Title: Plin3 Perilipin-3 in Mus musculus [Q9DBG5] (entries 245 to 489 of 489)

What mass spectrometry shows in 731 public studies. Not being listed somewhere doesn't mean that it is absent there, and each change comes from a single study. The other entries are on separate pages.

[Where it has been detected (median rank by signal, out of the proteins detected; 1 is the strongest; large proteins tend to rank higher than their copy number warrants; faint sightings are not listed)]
- kidney (Mus musculus with Mouse kidney parvovirus) — no. 1200 of 2100 (1 study)
- fetal liver HSPCs — no. 1500 of 3800 (1 study)
- activated B cells — no. 2200 of 7800 (2 studies, 2000 to 2500)
- naive CD4+ T cells — no. 1500 of 3500 (4 studies, 960 to 1800)
- kidney — no. 1900 of 5500 (22 studies, middle half 1600 to 2300)
- lung tumor-derived cells — no. 1100 of 1800 (1 study)
- striatum — no. 1900 of 5400 (6 studies, 1100 to 3400)
- activated splenocytes — no. 1900 of 5000 (1 study)
- adipose tissue — no. 2100 of 6500 (1 study)
- KP-1 cells — no. 1600 of 3600 (1 study)
- corpus callosum — no. 1900 of 5100 (2 studies, 1300 to 2500)
- Pfa1 embryonic fibroblasts — no. 1200 of 1900 (1 study)
- naive CD8+ T cells — no. 1900 of 4700 (2 studies, 1800 to 2000)
- circle of Willis — no. 1700 of 4000 (1 study)
- kidney cortex — no. 1200 of 1700 (1 study)
- Paneth cells (Mus musculus with Salmonella enterica) — no. 1900 of 4600 (1 study)
- hypothalamus — no. 2200 of 6200 (6 studies, 1200 to 3700)
- olfactory bulb — no. 1600 of 3200 (2 studies, 1400 to 1800)
- spermatocytes — no. 2400 of 7000 (1 study)
- cortex — no. 2200 of 5400 (2 studies, 1800 to 2600)
- Paneth cells — no. 2000 of 4600 (1 study)
- leukemia stem cells — no. 2300 of 6100 (2 studies, 420 to 4200)
- ear dermis — no. 1300 of 2000 (1 study)
- NSC-34 cells — no. 2400 of 6300 (1 study)
- lens — no. 1700 of 3200 (1 study)
- tibialis anterior muscle — no. 1500 of 2500 (2 studies, 1300 to 1800)
- microglia — no. 2300 of 5600 (8 studies, middle half 2100 to 2900)
- brain — no. 2400 of 5800 (32 studies, middle half 1800 to 2800)
- tendon — no. 1900 of 3600 (1 study)
- embryonic cerebral cortex — no. 2500 of 6200 (2 studies, 2200 to 2900)
- saliva — no. 1500 of 2200 (1 study)
- lymph node T cells — no. 2700 of 7000 (1 study)
- hippocampus — no. 2300 of 4900 (24 studies, middle half 1600 to 2600)
- ventral tegmental area — no. 1900 of 3200 (1 study)
- preMegE bone marrow progenitors — no. 2100 of 4200 (1 study)
- marginal zone B cells — no. 2300 of 4900 (1 study)
- splenic marginal zone B cells — no. 2300 of 4900 (1 study)
- kidney tubules — no. 2600 of 6100 (2 studies, 2500 to 2700)
- glomerular endothelial cells — no. 2100 of 4000 (1 study)
- induced regulatory T cells — no. 2100 of 3800 (1 study)
- mesangial cells — no. 2000 of 3500 (1 study)
- neuroblastoma tumor — no. 3100 of 8200 (2 studies, 2500 to 3700)
- cortical GFP-negative cells — no. 2200 of 3900 (2 studies, 1100 to 3200)
- T-cell blasts — no. 2300 of 4100 (1 study)
- cortical cultures — no. 2400 of 4200 (1 study)
- RAW264.7 cells (Mus musculus with Streptococcus suis) — no. 1900 of 2800 (1 study)
- cortico-hippocampal neurons — no. 2300 of 3800 (1 study)
- Y1 cells — no. 2200 of 3400 (1 study)
- nucleus accumbens — no. 2800 of 5400 (1 study)
- pancreatic islets — no. 3500 of 8400 (3 studies, 1700 to 4300)
- activated CD4+ T cells — no. 2700 of 4600 (2 studies, 2600 to 2800)
- cerebral cortex — no. 3300 of 6600 (7 studies, 1600 to 4100)
- kidney glomerulus — no. 3800 of 8800 (1 study)
- natural killer cells — no. 2800 of 4600 (1 study)
- neural retina — no. 3300 of 6200 (2 studies, 2800 to 3800)
- retina — no. 3000 of 5100 (6 studies, 2000 to 3900)
- prefrontal cortex — no. 3400 of 6300 (2 studies, 2600 to 4300)
- splenic red pulp macrophages — no. 3500 of 6400 (1 study)
- preCFU-E bone marrow progenitors — no. 3000 of 4400 (1 study)
- round spermatids — no. 3600 of 6100 (2 studies, 2800 to 4500)
- cortical neurons — no. 3900 of 6900 (1 study)

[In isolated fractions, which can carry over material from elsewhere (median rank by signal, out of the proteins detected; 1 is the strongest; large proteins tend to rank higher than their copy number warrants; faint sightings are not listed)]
- heart left ventricle, soluble fraction — no. 150 of 3800 (1 study)
- blood plasma, VLDL — no. 45 of 240 (1 study)
- triceps brachii muscle, soluble fraction — no. 120 of 720 (1 study)
- bone marrow neutrophils, neutrophil extracellular traps — no. 310 of 4600 (1 study)
- intestinal organoids, mitochondria — no. 270 of 2700 (1 study)
- iKras PDAC cells, OOPS organic phase — no. 280 of 2600 (1 study)
- bone marrow neutrophils, neutrophil extracellular traps (Mus musculus with SFTS virus) — no. 380 of 4200 (1 study)
- heart, membranes — no. 390 of 3800 (2 studies, 190 to 580)
- pancreas, peptide fraction (molecular weight cut-off filtrate) — no. 150 of 510 (1 study)
- bone marrow, cytoplasm — no. 580 of 7300 (1 study)
- blood serum, VLDL — no. 210 of 960 (1 study)
- C2C12 cells, cytoplasm — no. 590 of 6900 (1 study)
- E0771 LM2 cells, plasma membrane — no. 460 of 3300 (1 study)
- Tm1 cells, culture medium — no. 260 of 940 (1 study)
- cancer-associated fibroblasts, culture medium — no. 510 of 3400 (1 study)
- MH-S cells, extracellular vesicles — no. 590 of 4300 (1 study)
- intestine, integral membranes — no. 440 of 1900 (1 study)
- hepatic stellate cells, cytosol — no. 570 of 3100 (1 study)
- embryonic fibroblasts, cytoplasm — no. 460 of 2000 (1 study)
- stem cells, chromatin — no. 760 of 4600 (1 study)
- pancreas, soluble fraction — no. 740 of 4000 (1 study)
- hepatic stellate cells, membranes — no. 740 of 3900 (1 study)
- embryonic stem cells, cytosol — no. 700 of 3300 (1 study)
- iKras PDAC cells, RNA-bound proteins (OOPS interface) — no. 580 of 2200 (1 study)
- epiblast stem cells, chromatin — no. 800 of 4000 (1 study)
- liver, post-nuclear supernatant — no. 790 of 3800 (1 study)
- GT1-7 cells, light organelle pellet — no. 790 of 3500 (1 study)
- brain microvessels, microvascular fragments — no. 1300 of 9100 (1 study)
- astrocytes, culture medium — no. 820 of 3400 (1 study)
- embryonic stem cells, nucleus — no. 920 of 4200 (1 study)
- primary myoblasts, cytoplasm — no. 900 of 3800 (1 study)
- GT1-7 cells, mitochondria — no. 880 of 3400 (1 study)
- bone marrow, membranes — no. 1400 of 8500 (1 study)
- brain and spinal cord, myelin — no. 1000 of 4400 (1 study)
- liver, cytoplasm — no. 1400 of 6600 (1 study)
- early differentiated embryonic stem cells, chromatin — no. 1100 of 4200 (1 study)
- embryonic fibroblasts, membranes — no. 1000 of 3700 (1 study)
- small intestinal epithelial cells, cytosol — no. 1300 of 4900 (1 study)
- gastrocnemius muscle, soluble fraction — no. 1200 of 4300 (1 study)
- gonadal white adipocytes, culture medium — no. 1500 of 6900 (1 study)
- small intestinal epithelial cells, membranes — no. 1500 of 6400 (1 study)
- hippocampus, cytosol — no. 1900 of 7800 (1 study)
- lung, nuclear extract — no. 2100 of 7400 (1 study)
- cerebral cortex, cytosol — no. 2400 of 8200 (1 study)
- embryonic stem cells, chromatin — no. 2400 of 7900 (1 study)

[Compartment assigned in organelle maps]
- cytosol — E14TG2a cells

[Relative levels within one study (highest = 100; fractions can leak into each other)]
- left ventricle 100, right ventricle 73, left atrium 25, right atrium 20
- intestinal villus 100, intestinal crypt (Paneth cell-enriched) 45, intestinal smooth muscle 25
- lung 100, thymus 37, spleen 12
- BV-2 cells 100, cultured microglia 20, microglia 3
- cerebellum 100, hippocampus 42, cerebral cortex 32
- heart 100, small intestine 77, stomach 34, lung 30, down to spleen 19
- sciatic nerve 100, paw skin 86, dorsal spinal cord 83, dorsal root ganglion 40
- fractions of neural stem cells: cytosol 100, whole 98, nucleus 21
- fractions of 4T1 cells: 2800 g pellet 100, blebbisomes 92, large extracellular vesicles 70, small extracellular vesicles 61, down to motile vesicles 42

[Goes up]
- trametinib plus nintedanib (3 days) vs untreated, in secreted proteins in concentrated culture supernatant of mouse 9091 pancreatic cancer cells: 2.2-fold (n=3)
- trametinib plus nintedanib (7 days) vs untreated, in secreted proteins in concentrated culture supernatant of mouse 9091 pancreatic cancer cells: 2-fold (n=3)
- anti-IgM (40 h) vs naive, in B cells purified from lymph nodes of adult C57BL/6 mice: 1.6-fold (n=3)
- anti-IgM + anti-CD40 + IL-4 (40 h) vs naive, in B cells purified from lymph nodes of adult C57BL/6 mice: 1.5-fold (n=3)
- anti-IgM + IL-4 (40 h) vs naive, in B cells purified from lymph nodes of adult C57BL/6 mice: 1.8-fold (n=3)
- quizartinib (24 h) vs untreated, in mouse Ba/F3 cells expressing FLT3-ITD with the insertion in the juxtamembrane domain: 2-fold (n=4)
- quizartinib (24 h) vs untreated, in mouse Ba/F3 cells expressing FLT3-ITD with the insertion in the tyrosine kinase domain: 1.7-fold (n=4)
- voluntary wheel running vs sedentary, female mice at ZT4, in biceps femoris muscle of young mice: 1.5-fold (n=3)
- mTOR inhibitor (2 days) vs normal E4.5, in single pre-implantation mouse embryos: 2.6-fold (n=5)
- 4 weeks vs 1 week of age, in brain of C57BL/6J mice: 1.8-fold (n=9)
- Emc3 knockout vs floxed control, in brown adipose tissue of mice: 2-fold (n=3)
- 24 h starvation vs untreated, in cultured Kras-driven mouse cancer cells (PMXS vector control line): 1.3-fold (n=3)
- PD184352 (2 uM) vs no inhibitor, both GP33-stimulated for 24 h, in CD8 T cells sorted from lymph nodes of P14 TCR-transgenic mice after in vitro peptide stimulation: 1.5-fold (n=3)
- Hpb infection (day 14) vs naive, in control mice, in duodenum of adult MCPT5WT x ST2f/f littermate control mice: 1.6-fold (n=4)
- Yamanaka factor induction (i4F-NES) vs control, in cortex of E15.5 mouse embryos: 2.2-fold (n=4)
- 50 nM rapamycin (40 h) vs DMSO in Ctu1 knockout cells, in mouse EPP2 pancreatic cancer cells with doxycycline-induced Cas9: 1.7-fold (n=5)
- 50 nM rapamycin (40 h) vs DMSO in Elp3 knockout cells, in mouse EPP2 pancreatic cancer cells with doxycycline-induced Cas9: 1.5-fold (n=5)
- muscle-specific Taz knockout vs wild type, both on high-fat control diet, in gastrocnemius muscle of adult male mice: 2.4-fold (n=5)
- muscle-specific Taz knockout vs wild type, both on high-fat diet with fish oil, in gastrocnemius muscle of adult male mice: 2.4-fold (n=4)
- day 4 neutrophils vs day 0 progenitors, control cells, in neutrophils differentiated from mouse Hoxb8 cells for 4 days vs mouse Hoxb8 cell-derived progenitors, before differentiation: 2.2-fold (n=3)
- differentiated enterocyte-like state (Wnt inhibition with IWP-2) vs crypt-like state (Wnt stimulation with CHIR99021), in mini-gut organoids grown from mouse Lgr5+ intestinal stem cells in Matrigel: 2.2-fold (n=3)
- differentiated (Wnt inhibition, IWP-2) vs crypt-like (Wnt stimulation, CHIR99021), in mini-gut organoids grown in Matrigel from mouse Lgr5+ intestinal stem cells: 2.2-fold (n=3)
- ethanol vs untreated, in wild-type cells, in mouse kidney medullary (KM) cells: 2.3-fold (n=3)
- ethanol vs untreated, in Bbs4 knockout cells, in mouse kidney medullary (KM) cells: 2.5-fold (n=3)
- Slc6a6 (TauT) knockout vs wild type, in Lin-negative leukemia stem cells sorted from spleens of leukemic mice: 3.5-fold (n=5)
- DEN-induced tumor vs saline-treated liver, in mitochondria isolated from liver of adult C3H/HeJ mice: 4.6-fold (n=8)
- DEN-induced tumor vs nontumor tissue of DEN-treated mice, in mitochondria isolated from liver of adult C3H/HeJ mice: 2.5-fold (n=9)
- hepatocyte-specific HyD-LIR-Venus expression (Alb-Cre) vs HyD-LIR flox/flox control without Cre, in livers of 5-week-old HyD-LIR flox/flox mice: 2.4-fold
- hepatocyte Tsc1 knockout vs wild type, in livers of adult female mice after 24 h fasting: 1.8-fold (n=4)
- hepatocyte Tsc1 knockout with RagA GTP vs wild type, in livers of adult female mice after 24 h fasting: 1.5-fold (n=4)
- advanced NASH (fibrotic) vs normal, in liver of mice: 1.9-fold (n=8)
- high-fat diet vs regular chow diet, 6 months, in liver of Ldlr-deficient mice: 3.2-fold (n=6)
- hepatocyte-specific Atg7 knockout vs control, in cytoplasmic fraction of livers from 3-month-old C57BL/6 mice: 2.4-fold
- hepatocyte Atg7 knockout with p62 S351A vs control, in cytoplasmic fraction of livers from 3-month-old C57BL/6 mice: 1.9-fold
- 32 °C vs 37 °C, both in 350 mOsm/l medium, in quiescent primary lung fibroblasts from mice, grown to confluence in culture: 1.5-fold (n=2)
- lorlatinib vs DMSO, in mouse lung tumor-derived cells expressing Eml4-Alk variant 1: 2.4-fold (n=4)
- lorlatinib vs DMSO, in mouse lung tumor-derived cells expressing Eml4-Alk variant 3: 1.8-fold (n=4)
- postnatal day 5 vs day 2, in oocytes isolated from mouse ovaries: 2.2-fold (n=6)
- beta-cell Vps41 knockout vs floxed control, in pancreatic islets of female mice: 3.1-fold (n=3)
- voluntary wheel running vs sedentary, female mice at ZT16, in quadriceps muscle of young mice: 1.7-fold (n=3)
- round spermatids vs late diplotene spermatocytes, in sorted male germ cells from mouse testis: 9.6-fold (n=3)
- human aromatase overexpression (AROM+) vs wild type, in testis of 11-month-old male mice: 1.8-fold (n=3)
- exercise training vs sedentary, in triceps muscle of mice: 2-fold (n=5)

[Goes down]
- activated vs naive, in primary B cells from mouse lymph nodes: 1.7-fold (n=3)
- TLR9 ligand added vs none, in wild-type B cells stimulated with anti-IgM and anti-CD40, in splenic CD23+ B cells from mice, purified and stimulated in vitro: 1.4-fold (n=4)
- TLR9 ligand added vs none, in Rock1 knockout B cells stimulated with anti-IgM and anti-CD40, in splenic CD23+ B cells from mice, purified and stimulated in vitro: 1.4-fold (n=4)
- methyl beta-cyclodextrin (6 h) vs vehicle, in membrane fraction of bone marrow cells from INR leukemic mice cultured ex vivo: 1.9-fold (n=3)
- 12 weeks high-fat diet vs chow diet, in wild type, in brown adipose tissue of mice: 2-fold (n=4)
- CD3/CD28 activation for 24 h vs non-stimulated, empty vector, in primary CD4+ T cells from mice transduced with an empty vector: 1.9-fold (n=4)
- CD3/CD28 activation for 48 h vs non-stimulated, empty vector, in primary CD4+ T cells from mice transduced with an empty vector: 2-fold (n=4)
- CD3/CD28 stimulation for 48 h vs not stimulated, Foxk1 knockout, in CD8+ T cells from wild-type mice: 2-fold (n=4)
- C. rodentium-attached vs non-attached cells, wild-type infection at 6 dpi, in EpCAM+ colonic epithelial cells sorted from distal colon of C57BL/6 mice: 1.8-fold (n=3)
- C. rodentium-attached vs non-attached cells, CRM12 infection at 6 dpi, in EpCAM+ colonic epithelial cells sorted from distal colon of C57BL/6 mice: 1.8-fold (n=3)
- CYLD-deficient vs wild-type, day 4 of reprogramming, in mouse embryonic fibroblasts and early iPSC colonies during reprogramming with Yamanaka factors: 2.3-fold (n=3)
- serum/LIF steady state vs 2iL ground state, in mouse E14Tg2a embryonic stem cells: 2-fold (n=3)
- epiblast-like stem cells (72 h) vs 2iL ground state, in mouse E14Tg2a embryonic stem cells: 1.8-fold (n=3)
- 2iL to serum/LIF for 3 days vs 2iL, in mouse E14Tg2a embryonic stem cells: 1.9-fold (n=3)
- 120 h vs 0 h, in mouse embryonic stem cell-derived gastruloids: 1.6-fold (n=3)
- Bud23 knockout (Mck-Cre) vs Cre-negative littermate control, in hearts of 26-day-old Bud23 fl/fl mice: 2-fold (n=3)
- Ssbp1 knockout vs control, in ultrapure mitochondria isolated from hearts of 11-week-old mice: 3.3-fold (n=5)
- Ssbp1 knockout vs control, in ultrapure mitochondria isolated from hearts of 17-week-old mice: 3.8-fold (n=5)
- heterozygous Chchd10 mutant knock-in vs wild type, in heart tissue of mice: 1.9-fold (n=4)
- cardiac-specific Cox10 knockout vs wild type, in heart of young mice: 1.4-fold (n=5)
- AAV wild-type Rbm20 vs PBS, in wild-type mice, in hearts of mice: 1.5-fold (n=4)
- Rbm20-R636Q homozygous (DCM) vs wild type, both given PBS, in hearts of mice: 1.5-fold (n=4)
- Taz knockout vs wild type, both on regular chow, in heart of mice fed regular chow or nicotinamide riboside chow: 1.6-fold (n=6)
- Rbm20 P635L knock-in vs wild type, in NP-40 soluble fraction of left ventricles of 14-17 week old mice: 1.6-fold (n=6)
- Rbm20 R636Q knock-in vs wild type, in NP-40 soluble fraction of left ventricles of 14-17 week old mice: 1.9-fold (n=6)
- Kras G12D induction (doxycycline 24 h) vs uninduced, in RNA-crosslinked protein interface fraction (OOPS) of mouse iKras pancreatic ductal adenocarcinoma cells: 1.7-fold (n=6)
- LPS (6 h) vs untreated, in immortalized mouse macrophages (wild type): 2-fold (n=3)
- LPS (24 h) vs untreated, in immortalized mouse macrophages (wild type): 2.4-fold (n=3)
- LPS (6 h) vs untreated, in MARCKS knockout cells, in immortalized mouse macrophages with CRISPR MARCKS knockout: 2.4-fold (n=3)
- LPS (24 h) vs untreated, in MARCKS knockout cells, in immortalized mouse macrophages with CRISPR MARCKS knockout: 2.2-fold (n=3)
- high-fat diet-induced obesity vs chow-fed control, in inguinal white adipose tissue of adult male C57BL/6J mice: 2-fold (n=5)
- 4 weeks vs 1 week of age, in kidney of C57BL/6J mice: 1.8-fold (n=10)
- IMT vs vehicle, both on a high-fat diet, in liver tissue of adult male C57BL/6N mice on a high-fat diet: 2.1-fold (n=3)
- p62 T352A knock-in vs p62 wild type, both with hepatocyte Atg7 knockout, in cytoplasmic fraction of livers from 3-month-old C57BL/6 mice: 2.7-fold
- osmotic stress (sucrose 450 mosm/L, 24 h) vs control medium, both mock transfected, in mouse embryonic fibroblast (MEF) cells: 1.7-fold (n=5)
- 4F mini-oocytes (day 21) vs in vivo fully grown oocytes, in oocyte-like cells (mini-oocytes) induced in culture from mouse embryonic stem cells vs fully grown oocytes collected from ovaries of mice: 1.7-fold (n=3)
- 24 h activation with anti-CD3/CD28 vs resting, young mice, in naive CD4+ T cells purified from spleens of mice: 1.6-fold (n=3)
- E15.5 vs E14, in neocortex lysate of CD-1 mice: 2.9-fold (n=3)
- cycloheximide vs control, in mouse NIH/3T3 fibroblasts: 1.9-fold (n=4)
- 24 h 2D culture of primary hepatocytes vs whole liver, in primary hepatocytes isolated from liver of adult male C57BL/6NTac mice and 2D-cultured vs liver of adult male C57BL/6NTac mice: 1.9-fold (n=8)
- Pkp2 conditional knockout vs control, in right ventricle of mice: 1.4-fold (n=5)
- high-fat diet, L-NAME and chronic hypoxia vs standard chow diet, in right ventricle of adult mice: 1.8-fold (n=4)
- zygotene vs leptotene spermatocytes, in sorted male germ cells from mouse testis: 2.8-fold (n=3)
- early diplotene vs late pachytene spermatocytes, in sorted male germ cells from mouse testis: 8.5-fold (n=3)
- hypoxia vs normoxia, wild type, in murine T cells: 2.2-fold (n=4)

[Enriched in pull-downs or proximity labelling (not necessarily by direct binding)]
- astrocyte TurboID pull-down vs tdTomato control pull-down, both PBS-injected, in streptavidin pull-downs of biotinylated proteins from cortex of adult mice with astrocyte-specific AAV expression: 9-fold (n=3)
- TurboID-expressing cells vs untransduced cells, both with biotin and PBS, in streptavidin pull-downs of biotinylated proteins from BV-2 mouse microglia expressing TurboID alone vs streptavidin pull-downs of biotinylated proteins from untransduced BV-2 mouse microglia: quantified only in TurboID PBS (n=3)
- CD5-OST pull-down vs wild-type control pull-down, not stimulated, in Strep-Tactin pull-downs from short-term expanded primary CD4+ T cells of mice: quantified only in CD5 unstimulated (n=3)
- CD5-OST pull-down vs wild-type control pull-down, anti-CD3 and anti-CD4 stimulation for 30 s, in Strep-Tactin pull-downs from short-term expanded primary CD4+ T cells of mice: quantified only in CD5 30 s (n=3)
- CD5-OST pull-down vs wild-type control pull-down, anti-CD3 and anti-CD4 stimulation for 300 s, in Strep-Tactin pull-downs from short-term expanded primary CD4+ T cells of mice: quantified only in CD5 300 s (n=3)
- CD5-OST pull-down vs wild-type control pull-down, pervanadate for 300 s, in Strep-Tactin pull-downs from short-term expanded primary CD4+ T cells of mice: quantified only in CD5 pervanadate (n=3)
- ATG7(1) pull-down vs empty vector pull-down, in anti-FLAG pull-downs from Atg7 knockout mouse embryonic fibroblasts: 2.4-fold (n=3)
- HRP-coated E. coli phagosome labeling vs unlabeled E. coli control, in phagosome lumen proximity-labeling pull-downs from immortalized mouse bone marrow-derived macrophages: quantified only in HRP E. coli (n=3)
- hydroxylamine-treated vs no-hydroxylamine control, LPS-stimulated cells, in acyl-biotin exchange pull-downs from immortalized mouse bone marrow-derived macrophages: 2.9-fold (n=3)

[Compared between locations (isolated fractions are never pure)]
- MoVes vs large EVs, in extracellular vesicles from mouse 4T1 breast cancer cells: 1.9-fold lower (n=3)
- dorsal spinal cord vs dorsal root ganglia, in Mus musculus: 2-fold higher (n=6)
- nuclear extract vs cytosolic fraction, in fractions of E14 mouse embryonic stem cells: 9.5-fold lower (n=2)
- BFP-positive vs reporter-negative cells, in FACS-sorted cells from mouse embryonic stem cell-derived gastruloids: 2.3-fold higher (n=3)
- RFP-positive vs reporter-negative cells, in FACS-sorted cells from mouse embryonic stem cell-derived gastruloids: 1.5-fold higher (n=3)
- crypt region (Paneth cell-enriched) vs villi, in laser-capture microdissected regions of mouse small intestine: 2.2-fold lower (n=3)
- kidney vs liver, ZT10, in Mus musculus nuclear extract: 2.4-fold lower (n=3)
- left atrium vs left ventricle, in heart tissue of mice: 3.8-fold lower (n=3)
- Lgr5-high cells vs Lgr5-low cells, in Mus musculus: 2.1-fold lower (n=12)
- liver vs brain, in Mus musculus: 1.5-fold higher (n=2)
- lung vs kidney, in Mus musculus: quantified only in lung (n=3)
- lung vs liver, in Mus musculus membranes: 3.9-fold higher (n=3)
- lung vs liver, ZT7, in Mus musculus nuclear extract: 2.3-fold higher (n=3)
- nucleus vs whole cell input, in mouse neural stem cells: 4.6-fold lower (n=4)
- nucleus vs cytosol, in mouse neural stem cells: 5-fold lower (n=4)
- preCFU-E vs preMegE, both wild type, in Mus musculus: 2.2-fold lower (n=3)
- right atrium vs right ventricle, in heart tissue of mice: 3.7-fold lower (n=3)
- tendon vs central muscle, in soleus muscle of mice, dissected into parts: 2-fold lower (n=4)
- tendon vs muscle-tendon junction, in soleus muscle of mice, dissected into parts: 2.3-fold lower (n=4)
- thymus vs spleen, in Mus musculus: 2.4-fold higher (n=3)

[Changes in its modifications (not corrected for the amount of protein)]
- S245 phosphorylation (Q9DBG5): insulin stimulation vs no insulin, both untreated, in 3T3-L1 adipocytes differentiated in culture from fibroblasts: quantified only in control insulin (n=4)
- S245 phosphorylation (Q9DBG5): insulin (100 nM, 10 min) vs no insulin, in control cells, in mouse 3T3-L1 adipocytes differentiated in culture: 22-fold higher (n=6)
- S245 phosphorylation (Q9DBG5): insulin (100 nM, 10 min) vs no insulin, in dexamethasone-treated cells, in mouse 3T3-L1 adipocytes differentiated in culture: 4-fold higher (n=4)
- S245 phosphorylation (Q9DBG5): insulin (100 nM, 10 min) vs no insulin, in TNF-treated cells, in mouse 3T3-L1 adipocytes differentiated in culture: 8.2-fold higher (n=4)
- S245 phosphorylation (Q9DBG5): insulin (100 nM, 10 min) vs no insulin, in MPQ-treated cells, in mouse 3T3-L1 adipocytes differentiated in culture: 22-fold higher (n=4); this study has 5 more such comparisons
- T220 phosphorylation (Q9DBG5): dexamethasone vs untreated, both insulin-stimulated, in mouse 3T3-L1 adipocytes differentiated in culture: 1.7-fold lower (n=4)
- T220 phosphorylation (Q9DBG5): dexamethasone vs untreated, both unstimulated, in mouse 3T3-L1 adipocytes differentiated in culture: 1.6-fold lower (n=4)
- Y239 phosphotyrosine (Q9DBG5): Fgfr2 lacking exon 18 vs full-length Fgfr2, in mouse NMuMG mammary epithelial cells stably expressing the indicated construct: 2.5-fold higher (n=3)
- Y39 phosphotyrosine (Q9DBG5): Fgfr2 lacking exon 18 vs full-length Fgfr2, in mouse NMuMG mammary epithelial cells stably expressing the indicated construct: 2.2-fold higher (n=3)
- Y53 phosphorylation (Q9DBG5): Fgfr2 lacking exon 18 overexpression vs GFP, in mouse NMuMG mammary epithelial cells stably expressing the indicated construct: quantified only in Fgfr2-dE18 (n=4)
- Y53 phosphotyrosine (Q9DBG5): Fgfr2 lacking exon 18 vs full-length Fgfr2, in mouse NMuMG mammary epithelial cells stably expressing the indicated construct: 2.6-fold higher (n=3)
- Y95 phosphotyrosine (Q9DBG5): Fgfr2 lacking exon 18 vs full-length Fgfr2, in mouse NMuMG mammary epithelial cells stably expressing the indicated construct: 1.7-fold higher (n=3)